== Solute carrier family 22 member 18 (SLC22A18) in Homo sapiens ==

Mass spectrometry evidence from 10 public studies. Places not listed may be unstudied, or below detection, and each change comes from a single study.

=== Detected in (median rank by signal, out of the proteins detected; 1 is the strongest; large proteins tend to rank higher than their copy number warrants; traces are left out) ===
- thoracic aorta  rank 2500 of 6800 (1 study)
- A549-ACE2 cells  rank 3100 of 6300 (1 study)
- A549-ACE2 cells (Homo sapiens with Severe acute respiratory syndrome coronavirus 2)  rank 3200 of 6300 (1 study)
- K562 cells  rank 5600 of 8100 (1 study)

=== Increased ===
- human A431 epidermoid carcinoma cells; gefitinib (48 h) vs untreated, both with control siRNA: 1.3-fold (n=3)
- human GSC456 glioblastoma stem cells; YRDC knockdown vs control knockdown, both in high threonine medium: 1.4-fold (n=4)
- proliferative early-passage human IMR90 lung fibroblasts; serum starvation (0.01% FBS, 1 day) vs complete medium: 2-fold (n=3)
- human Ff-I01 iPSCs differentiated into hepatocyte-like cells in 2D culture; day 4 of differentiation vs day 0 iPSCs: 5.6-fold (n=2)
- human Ff-I01 iPSCs differentiated into hepatocyte-like cells in 2D culture; day 7 of differentiation vs day 0 iPSCs: 6.7-fold (n=3)
- human Ff-I01 iPSCs differentiated into hepatocyte-like cells in 2D culture; day 9 of differentiation vs day 0 iPSCs: 8-fold (n=3)
- human Ff-I01 iPSCs differentiated into hepatocyte-like cells in 2D culture; day 11 of differentiation vs day 0 iPSCs: 9.5-fold (n=3); this study has 3 more such comparisons

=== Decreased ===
- human Hep3B hepatoma cells with endogenous PNPLA3 (HiBiT-tagged); PNPLA3-I148M vs wild-type PNPLA3: 1.4-fold (n=8)
- human Hep3B hepatoma cells with endogenous PNPLA3 (HiBiT-tagged); PNPLA3-I148M vs wild-type PNPLA3, both treated with oleic acid for 16 h: 1.3-fold (n=8)

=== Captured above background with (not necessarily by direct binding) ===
- neutravidin pull-downs of clicked probe-labeled proteins from human epithelial cancer cells; x-alk-IAA probe with UV vs without UV: 3.7-fold (n=4)

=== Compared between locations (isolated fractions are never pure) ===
- Homo sapiens CD4+ T cells; membrane/organelle fraction vs cytosol, resting cells: 4.7-fold higher (n=3)